# MINDY4 – Probable ubiquitin carboxyl-terminal hydrolase MINDY-4 in Homo sapiens

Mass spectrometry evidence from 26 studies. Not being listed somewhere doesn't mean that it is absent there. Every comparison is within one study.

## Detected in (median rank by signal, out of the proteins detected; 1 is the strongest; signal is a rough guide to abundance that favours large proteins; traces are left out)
  nasal epithelium ALI culture (Homo sapiens with Severe acute respiratory syndrome coronavirus 2)  rank 2400 of 4300 (1 study)
  nasal epithelium ALI culture  rank 2400 of 4300 (1 study)
  22Rv1 cells  rank 3400 of 7000 (2 studies, 3200 to 3600)
  K562 cells  rank 4400 of 8200 (3 studies, 3700 to 5500)
  A375 cells  rank 4100 of 6200 (3 studies, 3000 to 6000)
  MD55A3 cells  rank 4900 of 7700 (1 study)

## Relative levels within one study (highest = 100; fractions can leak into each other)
  SK-BR-3 cells 100, HCC70 cells 90, HCC1954 cells 63, HCC1569 cells 59, down to LCC2 cells 38
  MOLM-16 cells 100, K562 cells 36

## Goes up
  auxin-induced UPF1 depletion (24 h) vs DMSO, in human HCT116 cells with auxin-inducible degron-tagged UPF1: 1.5x (n=4)
  replicative senescence vs proliferative, in human IMR90 lung fibroblasts: 1.8x (n=4)
  RMC-7977 (168 h) vs DMSO, in human PANC-1 pancreatic cancer cells: 2.3x (n=3)
  day 18 vs day 0 of neuronal induction, 2D culture, in human ReNcell neural stem cells differentiated into neurons: 1.5x (n=2)
  differentiation for 10 days vs undifferentiated, wild type, in human SH-SY5Y neuroblastoma cells: 1.6x (n=3)

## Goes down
  influenza A virus infection (18 h) vs mock, in human A549 cells: quantified only in mock (n=3)
  covalent PIN1 inhibitor CL41 vs DMSO, in cultured human cells: 1.4x (n=2)

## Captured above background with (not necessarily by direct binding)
  HA-Ub-VME probe pull-down vs no-probe control, in anti-HA pull-downs of lysate from human BT549 breast cancer cells: quantified only in HA-Ub-VME probe (n=2)
  StcE E447D pull-down vs unenriched lysate, in StcE E447D mucin pull-downs from human K562 leukemia cell lysate vs human K562 leukemia cell lysate: 44x (n=3)
  APEX2-ULK1 wild type vs APEX2 alone, both tethered to mitochondria, in APEX2 proximity-labelling streptavidin pull-downs from human U2OS Flp-In T-REx cells expressing mitochondria-anchored FRB-FIS1: quantified only in ULK1 wild-type (n=3)
  ARID1A antibody pull-down vs IgG control, in anti-ARID1A co-immunoprecipitations from human UROtsa urothelial cells: quantified only in ARID1A IP (n=3)

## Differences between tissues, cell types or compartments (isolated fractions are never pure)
  FOXJ1-positive vs FOXJ1-negative epithelium, in laser-microdissected epithelial cells from human fallopian tube lesions and high-grade serous carcinoma: 1.6x higher (n=25)

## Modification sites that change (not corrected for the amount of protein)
  S219 phosphorylation (Q4G0A6): 10% serum (10 min) vs untreated, in human cardiac myocytes (HCM) in culture: 5.8x higher (n=4)
  S223 phosphorylation (Q4G0A6): 10% serum (10 min) vs untreated, in human ML-1 cells: 2.5x higher (n=4)
  S289 phosphorylation (Q4G0A6): 10% serum (10 min) vs untreated, in human DLD-1 cells: 1.9x higher (n=4)
  S392 phosphorylation (Q4G0A6): trametinib (1 µM, 2 h) vs DMSO, in human WM239a melanoma cells stably expressing BRAF V600E: 2.8x lower (n=4)